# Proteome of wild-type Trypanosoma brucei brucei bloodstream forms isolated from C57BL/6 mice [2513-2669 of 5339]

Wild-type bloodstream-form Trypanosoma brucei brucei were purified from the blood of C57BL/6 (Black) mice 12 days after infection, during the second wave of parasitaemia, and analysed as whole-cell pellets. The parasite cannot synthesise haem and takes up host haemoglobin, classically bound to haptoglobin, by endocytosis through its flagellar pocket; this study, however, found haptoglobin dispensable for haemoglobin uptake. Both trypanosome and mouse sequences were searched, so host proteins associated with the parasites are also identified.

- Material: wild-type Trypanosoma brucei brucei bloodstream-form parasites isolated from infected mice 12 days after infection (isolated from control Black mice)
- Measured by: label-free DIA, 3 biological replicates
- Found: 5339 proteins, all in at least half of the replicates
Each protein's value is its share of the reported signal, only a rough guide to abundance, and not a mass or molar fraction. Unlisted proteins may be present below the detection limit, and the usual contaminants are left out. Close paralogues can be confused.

2513. Tb927.11.5190 – leucine-rich repeat protein (LRRP), putative [Tb927.11.5190:mRNA-p1] — 26 ppm
2514. Tb927.11.13540 – hypothetical protein, conserved [Tb927.11.13540:mRNA-p1] — 26 ppm
2515. Tb927.11.840 – sodium/hydrogen exchanger, putative [Tb927.11.840.1-p1] — 26 ppm
2516. Tb927.11.13860 – hypothetical protein, conserved [Tb927.11.13860:mRNA-p1] — 26 ppm
2517. Tb927.5.1710 – ATP synthase F1 subunit p18, mitochondrial [Tb927.5.1710:mRNA-p1] — 26 ppm
2518. Tb927.7.2160 – hypothetical protein, conserved [Tb927.7.2160:mRNA-p1] — 26 ppm
2519. Tb927.11.8150 – ULK family pseudokinase, putative [Tb927.11.8150:mRNA-p1] — 26 ppm
2520. Tb927.11.6000 – mitochondrial ribosomal protein L4 [Tb927.11.6000:mRNA-p1] — 26 ppm
2521. Tb927.3.1290 – cullin 4B, putative [Tb927.3.1290:mRNA-p1] — 26 ppm
2522. Tb927.11.15930 – Sybindin-like family, putative [Tb927.11.15930:mRNA-p1] — 26 ppm
2523. Tb927.3.3850 – COPII coat assembly protein sec16 [Tb927.3.3850:mRNA-p1] — 26 ppm
2524. Tb927.11.15560 – Nucleoporin NUP53a [Tb927.11.15560:mRNA-p1] — 25 ppm
2525. Tb927.7.5940 – Protein Associated with Differentiation [Tb927.7.5940:mRNA-p1] — 25 ppm
2526. Tb927.11.6470 – MICOS complex subunit MIC16 [Tb927.11.6470:mRNA-p1] — 25 ppm
2527. Tb927.11.10620 – hypothetical protein, conserved [Tb927.11.10620:mRNA-p1] — 25 ppm
2528. Tb927.10.14380 – Hsp70 protein, putative [Tb927.10.14380:mRNA-p1] — 25 ppm
2529. Tb927.11.4230 – hypothetical protein, conserved [Tb927.11.4230:mRNA-p1] — 25 ppm
2530. Mbl1 – Mannose-binding protein A [P39039] from Mus musculus — 25 ppm
2531. Tb927.10.13740 – flagellum attachment zone protein 35 [Tb927.10.13740:mRNA-p1] — 25 ppm
2532. Tb927.10.13570 – RNA-binding protein, putative [Tb927.10.13570:mRNA-p1] — 25 ppm
2533. Tb927.11.10120 – hypothetical protein, conserved [Tb927.11.10120:mRNA-p1] — 25 ppm
2534. Tb927.3.950 – 2OG-Fe(II) oxygenase superfamily, putative [Tb927.3.950:mRNA-p1] — 25 ppm
2535. Tb11.02.5410 – ubiquitin activating enzyme (E1) subunit Aos1, putative from Trypanosoma brucei — 25 ppm
2536. Tb927.9.3640 – LSU ribosomal protein, mitochondrial, putative [Tb927.9.3640:mRNA-p1] — 25 ppm
2537. Tb927.3.3170 – SUMO-interacting motif-containing protein [Tb927.3.3170:mRNA-p1] — 25 ppm
2538. Tb927.3.3540 – Nucleoporin NUP53b [Tb927.3.3540:mRNA-p1] — 25 ppm
2539. Tb927.10.13970 – uracil-DNA glycosylase, putative [Tb927.10.13970:mRNA-p1] — 25 ppm
2540. Tb927.8.5200 – Mitochondrial SSU ribosomal protein, putative [Tb927.8.5200:mRNA-p1] — 25 ppm
2541. Tb927.7.3220 – ChaC-like protein, putative [Tb927.7.3220:mRNA-p1] — 25 ppm
2542. Tb927.2.4390 – double-strand break repair protein MRE11 [Tb927.2.4390:mRNA-p1] — 25 ppm
2543. Tb927.3.880 – Ankyrin repeats (3 copies), putative [Tb927.3.880:mRNA-p1] — 25 ppm
2544. Tb927.11.7520 – hypothetical protein, conserved [Tb927.11.7520:mRNA-p1] — 25 ppm
2545. Tb927.11.3890 – N(2), N(2)-dimethylguanosine tRNA methyltransferase, putative [Tb927.11.3890:mRNA-p1] — 25 ppm
2546. Tb927.3.760 – hypothetical protein, conserved [Tb927.3.760:mRNA-p1] — 25 ppm
2547. Tb927.5.1140 – choline/ethanolamine kinase [Tb927.5.1140:mRNA-p1] — 25 ppm
2548. Tb927.3.4620 – AAA domain containing protein, putative [Tb927.3.4620:mRNA-p1] — 25 ppm
2549. Tb927.9.1510 – SET domain protein 25 [Tb927.9.1510:mRNA-p1] — 25 ppm
2550. Tb927.6.630 – hypothetical protein, conserved [Tb927.6.630:mRNA-p1] — 25 ppm
2551. Tb927.10.2080 – hypothetical protein, conserved [Tb927.10.2080:mRNA-p1] — 25 ppm
2552. Tb927.7.930 – zinc finger CCCH domain containing protein 17 [Tb927.7.930:mRNA-p1] — 25 ppm
2553. Tb927.11.3400 – Flagellum attachment zone protein 41 [Tb927.11.3400:mRNA-p1] — 25 ppm
2554. Tb927.8.3970 – oxidoreductase, putative [Tb927.8.3970:mRNA-p1] — 25 ppm
2555. Tb927.11.4980 – ATP-dependent DEAD/H RNA helicase, putative [Tb927.11.4980:mRNA-p1] — 25 ppm
2556. Tb927.6.140 – retrotransposon hot spot protein 5 (RHS5), putative [Tb927.6.140:mRNA-p1] — 25 ppm
2557. Tb927.3.2170 – translation elongation factor EF-2, putative [Tb927.3.2170:mRNA-p1] — 25 ppm
2558. Tb927.8.2600 – WD domain, G-beta repeat/BING4CT (NUC141) domain containing protein, putative [Tb927.8.2600:mRNA-p1] — 25 ppm
2559. PIF5 – ATP-dependent DNA helicase PIF5 [Q580X6] from Trypanosoma brucei — 25 ppm
2560. Tb927.10.13510 – zinc metallopeptidase, putative [Tb927.10.13510:mRNA-p1] — 25 ppm
2561. Tb927.11.4190 – Metallopeptidase family M24, putative [Tb927.11.4190:mRNA-p1] — 25 ppm
2562. Tb927.4.1840 – Carboxypeptidase-like protein [Tb927.4.1840:mRNA-p1] — 25 ppm
2563. Tb927.11.15730 – cyclic nucleotide-binding domain containing protein, putative [Tb927.11.15730:mRNA-p1] — 25 ppm
2564. Ighv2-9-1 – Immunoglobulin heavy variable 2-9-1 [A0A075B697] from Mus musculus — 25 ppm
2565. Tb927.9.9720 – glucosidase II beta subunit-like protein, putative [Tb927.9.9720:mRNA-p1] — 25 ppm
2566. Tb927.11.7370 – haloacid dehalogenase hydrolase, putative [Tb927.11.7370:mRNA-p1] — 25 ppm
2567. Tb927.7.6040 – receptor-type adenylate cyclase GRESAG 4, putative [Tb927.7.6040:mRNA-p1] — 25 ppm
2568. Tb927.5.570 [Tb927.5.570:mRNA-p1] — 25 ppm
2569. Tb927.10.15540 – predicted VPS53-like domain protein [Tb927.10.15540:mRNA-p1] — 25 ppm
2570. Tb927.10.13130 – UTP-glucose-1-phosphate uridylyltransferase [Tb927.10.13130:mRNA-p1] — 25 ppm
2571. Tb927.8.6640 – Fatty acyl-CoA reductase, putative [Tb927.8.6640:mRNA-p1] — 25 ppm
2572. Tb927.2.3610 – mitochondrial ATP synthase subunit g [Tb927.2.3610:mRNA-p1] — 25 ppm
2573. Tb927.8.2130 – cyclic nucleotide-binding domain containing protein, putative [Tb927.8.2130:mRNA-p1] — 25 ppm
2574. Tb927.11.16660 – Dopey, N-terminal, putative [Tb927.11.16660:mRNA-p1] — 24 ppm
2575. Tb927.9.2550 – KATNIP domain-containing protein [Tb927.9.2550:mRNA-p1] — 24 ppm
2576. Tb927.7.6950 – hypothetical protein, conserved [Tb927.7.6950:mRNA-p1] — 24 ppm
2577. Tb927.10.9890 – hypothetical protein, conserved [Tb927.10.9890:mRNA-p1] — 24 ppm
2578. Tb927.6.3310 – cysteine peptidase, Clan CA, family C2, putative, calpain-like cysteine peptidase, putative [Tb927.6.3310:mRNA-p1] — 24 ppm
2579. Tb927.11.8860 – CEP76 C2 domain containing protein, putative [Tb927.11.8860:mRNA-p1] — 24 ppm
2580. Tb927.3.1600 – Mitochondrial import inner membrane translocase subunit 10 [Tb927.3.1600:mRNA-p1] — 24 ppm
2581. Serping1 – Plasma protease C1 inhibitor [P97290] from Mus musculus — 24 ppm, found in 2 of 3
2582. Tb927.7.7300 – ATP-dependent DEAD/H RNA helicase, putative [Tb927.7.7300:mRNA-p1] — 24 ppm
2583. Tb927.7.2590 – prefoldin, putative [Tb927.7.2590:mRNA-p1] — 24 ppm
2584. C2 – Complement C2 [P21180] from Mus musculus — 24 ppm
2585. Tb927.10.7470 – RNA-binding protein, putative [Tb927.10.7470:mRNA-p1] — 24 ppm
2586. Tb927.6.3110 – cdc2-related protein kinase 11, putative [Tb927.6.3110:mRNA-p1] — 24 ppm
2587. Tb927.3.3120 – hypothetical protein, conserved [Tb927.3.3120:mRNA-p1] — 24 ppm
2588. Tb927.11.4740 – paraflagellar rod component, putative [Tb927.11.4740:mRNA-p1] — 24 ppm
2589. Tb927.11.3470 – endosomal integral membrane protein, putative [Tb927.11.3470:mRNA-p1] — 24 ppm
2590. Tb11.v5.0707 – hypothetical protein, conserved [Tb11.v5.0707.1-p1] — 24 ppm
2591. Tb927.1.3250 – Domain of unknown function (DUF4456), putative from Trypanosoma brucei — 24 ppm
2592. Tb927.9.4900 – condensin subunit 1, putative [Tb927.9.4900:mRNA-p1] — 24 ppm
2593. Tb927.10.15130 – Vesicle-trafficking protein SEC22, putative [Tb927.10.15130:mRNA-p1] — 24 ppm
2594. Tb927.3.1030 – RNA-binding protein [Tb927.3.1030:mRNA-p1] — 24 ppm
2595. Tb927.10.3750 – Endonuclease/Exonuclease/phosphatase family, putative [Tb927.10.3750:mRNA-p1] — 24 ppm
2596. Tb927.8.4930 – hypothetical protein, conserved [Tb927.8.4930:mRNA-p1] — 24 ppm
2597. Tb927.10.3470 – Ankyrin repeats (3 copies), putative [Tb927.10.3470:mRNA-p1] — 24 ppm
2598. Tb927.10.12450 – SNARE domain-containing protein, putative [Tb927.10.12450:mRNA-p1] — 24 ppm
2599. Tb927.9.14120 – NLI interacting factor-like phosphatase, putative [Tb927.9.14120:mRNA-p1] — 24 ppm
2600. Tb927.10.12470 – Flagellum attachment zone protein 40 [Tb927.10.12470:mRNA-p1] — 24 ppm
2601. Tb927.7.4030 – hypothetical protein, conserved [Tb927.7.4030:mRNA-p1] — 24 ppm
2602. Tb927.3.1970 – phosphopantothenoylcysteine synthetase, putative [Tb927.3.1970:mRNA-p1] — 24 ppm
2603. Tb11.v5.0190 – protein kinase, putative [Tb11.v5.0190.1-p1] — 24 ppm
2604. Tb927.8.7220 – tousled-like kinase II [Tb927.8.7220:mRNA-p1] — 24 ppm
2605. Tb927.1.880 – Midasin, putative from Trypanosoma brucei — 24 ppm
2606. Tb927.2.3730 – hypothetical protein, conserved [Tb927.2.3730:mRNA-p1] — 24 ppm
2607. Tb927.2.4160 – hypothetical protein, conserved [Tb927.2.4160:mRNA-p1] — 24 ppm
2608. Tb927.9.10550 – Spindle assembly abnormal protein 6 homolog [Tb927.9.10550:mRNA-p1] — 24 ppm
2609. Tb927.2.3000 – hypothetical protein, conserved [Tb927.2.3000:mRNA-p1] — 24 ppm
2610. Tb927.10.11400 – WD domain, G-beta repeat, putative [Tb927.10.11400:mRNA-p1] — 24 ppm
2611. Tb927.5.1150 – RNA helicase Prp43 [Tb927.5.1150:mRNA-p1] — 24 ppm
2612. Tb927.7.3160 – Cytoplasmic dynein 1 heavy chain (DYNC1H1), putative [Tb927.7.3160:mRNA-p1] — 24 ppm
2613. Tb927.4.890 – small nuclear ribonucleoprotein sm d3 [Tb927.4.890:mRNA-p1] — 24 ppm
2614. Tb927.10.10620 – hypothetical protein, conserved [Tb927.10.10620:mRNA-p1] — 24 ppm
2615. Tb927.11.12240 – cysteine peptidase, Clan CA, family C19, putative [Tb927.11.12240:mRNA-p1] — 24 ppm
2616. Tb927.3.840 – hypothetical protein, conserved [Tb927.3.840:mRNA-p1] — 24 ppm
2617. Tb927.8.3050 – Chitobiase/beta-hexosaminidase C-terminal domain containing protein, putative [Tb927.8.3050:mRNA-p1] — 24 ppm
2618. Tb927.6.1720 – hypothetical protein, conserved [Tb927.6.1720:mRNA-p1] — 24 ppm
2619. Tb927.10.11780 – hypothetical protein, conserved [Tb927.10.11780:mRNA-p1] — 24 ppm
2620. Tb927.10.7280 – pre-mRNA splicing factor ATP-dependent RNA helicase, putative [Tb927.10.7280:mRNA-p1] — 24 ppm
2621. Tb927.9.8060 – WAHD domain of WASH complex, putative [Tb927.9.8060:mRNA-p1] — 24 ppm
2622. Tb927.11.14410 – Ankyrin repeats (3 copies), putative [Tb927.11.14410:mRNA-p1] — 24 ppm
2623. Tb927.7.7440 – hypothetical protein, conserved [Tb927.7.7440:mRNA-p1] — 24 ppm
2624. Tb927.8.6460 – kinase binding protein CGI-121, putative [Tb927.8.6460:mRNA-p1] — 24 ppm
2625. SIR2rp1 – NAD-dependent protein deacetylase SIR2rp1 [Q57V41] from Trypanosoma brucei — 24 ppm
2626. Tb927.8.590 – carnitine O-palmitoyltransferase, putative [Tb927.8.590:mRNA-p1] — 24 ppm
2627. Tb927.11.1290 – hypothetical protein, conserved [Tb927.11.1290:mRNA-p1] — 24 ppm
2628. Tb927.9.15030 – DNA polymerase epsilon subunit B, putative [Tb927.9.15030:mRNA-p1] — 24 ppm
2629. Tb927.9.13280 – Double RNA binding domain protein 9 [Tb927.9.13280:mRNA-p1] — 24 ppm
2630. Tb927.8.4160 – hypothetical protein, conserved [Tb927.8.4160:mRNA-p1] — 24 ppm
2631. Tb927.5.4330 – dihydrolipoamide branched chain transacylase, putative [Tb927.5.4330:mRNA-p1] — 23 ppm
2632. Tb927.11.13640 – J-binding protein [Tb927.11.13640:mRNA-p1] — 23 ppm
2633. Tb11.v5.0553 – ubiquitin hydrolase, putative [Tb11.v5.0553.1-p1] — 23 ppm
2634. Tb927.9.10530 – Flagellum attachment zone protein 4 [Tb927.9.10530:mRNA-p1] — 23 ppm
2635. Tb927.10.920 – Ribosomal protein L1p/L10e family, putative [Tb927.10.920:mRNA-p1] — 23 ppm
2636. Tb927.4.2430 – Endonuclease/Exonuclease/phosphatase family, putative [Tb927.4.2430:mRNA-p1] — 23 ppm
2637. Tb927.10.15660 – hypothetical protein, conserved [Tb927.10.15660:mRNA-p1] — 23 ppm
2638. Tb927.10.6160 – Sec34-like family, putative [Tb927.10.6160:mRNA-p1] — 23 ppm
2639. Tb10.v4.0041 – PUB domain containing protein, putative from Trypanosoma brucei — 23 ppm
2640. Tb927.8.7210 – hypothetical protein, conserved [Tb927.8.7210:mRNA-p1] — 23 ppm
2641. Tb927.4.4650 – diphthine synthase, putative [Tb927.4.4650:mRNA-p1] — 23 ppm
2642. Tb927.11.10960 – 2OG-Fe(II) oxygenase superfamily, putative [Tb927.11.10960:mRNA-p1] — 23 ppm
2643. Tb927.6.4120 – GTPase activating protein, putative [Tb927.6.4120:mRNA-p1] — 23 ppm
2644. Tb927.10.8410 – hypothetical protein, conserved [Tb927.10.8410:mRNA-p1] — 23 ppm
2645. Tb927.6.1970 – nuclear cap binding protein [Tb927.6.1970:mRNA-p1] — 23 ppm
2646. Tb927.3.4500 – Fumarate hydratase class I, cytosolic [Tb927.3.4500:mRNA-p1] — 23 ppm
2647. Tb927.11.5590 – Anaphase-promoting complex-associated protein AP1 [Tb927.11.5590:mRNA-p1] — 23 ppm
2648. Tb927.4.2240 – Aminotransferase class IV, putative [Tb927.4.2240:mRNA-p1] — 23 ppm
2649. Tb927.10.4160 – predicted zinc finger protein [Tb927.10.4160:mRNA-p1] — 23 ppm
2650. Tb927.5.1540 – hypothetical protein, conserved [Tb927.5.1540:mRNA-p1] — 23 ppm
2651. Tb927.10.14520 – Basal body protein [Tb927.10.14520:mRNA-p1] — 23 ppm
2652. Tb927.9.3620 – hypothetical protein, conserved [Tb927.9.3620:mRNA-p1] — 23 ppm
2653. Tb927.10.8330 – S. cerevisiae PSP1 homologue, putative [Tb927.10.8330:mRNA-p1] — 23 ppm
2654. Tb927.11.9040 – PDCD5 domain-containing protein [Tb927.11.9040:mRNA-p1] — 23 ppm
2655. Tb927.9.8520 – hypothetical protein, conserved [Tb927.9.8520:mRNA-p1] — 23 ppm
2656. Tb927.11.6810 – tubulin-tyrsoine ligase-like protein, putative [Tb927.11.6810:mRNA-p1] — 23 ppm
2657. Tb927.3.2220 – eukaryotic translation initiation factor 3 subunit j [Tb927.3.2220:mRNA-p1] — 23 ppm
2658. Tb927.9.8050 – Protein of unknown function (DUF974), putative [Tb927.9.8050:mRNA-p1] — 23 ppm
2659. Tb927.6.670 – exosome complex component RRP45 [Tb927.6.670:mRNA-p1] — 23 ppm
2660. Tb927.10.11610 – SKP1-like protein [Tb927.10.11610:mRNA-p1] — 23 ppm
2661. Tb927.10.7300 – hypothetical protein, conserved [Tb927.10.7300:mRNA-p1] — 23 ppm
2662. Tb927.9.3370 – thioredoxin [Tb927.9.3370:mRNA-p1] — 23 ppm
2663. Tb927.11.13840 – hypothetical protein, conserved [Tb927.11.13840:mRNA-p1] — 23 ppm
2664. Tb927.7.3400 – MORN repeat, putative [Tb927.7.3400:mRNA-p1] — 23 ppm
2665. Tb927.4.1310 – ZFP family member, putative [Tb927.4.1310:mRNA-p1] — 23 ppm
2666. Tb927.11.12920 – ClpA/B domain-containing protein [Tb927.11.12920:mRNA-p1] — 23 ppm
2667. Tb927.11.9690 – Spindle pole body protein 1 [Tb927.11.9690:mRNA-p1] — 23 ppm
2668. Tb927.11.2120 – Nucleolar complex protein 1, putative [Tb927.11.2120:mRNA-p1] — 23 ppm
2669. Tb927.9.11840 – pre-rRNA-processing protein PNO1, putative [Tb927.9.11840:mRNA-p1] — 23 ppm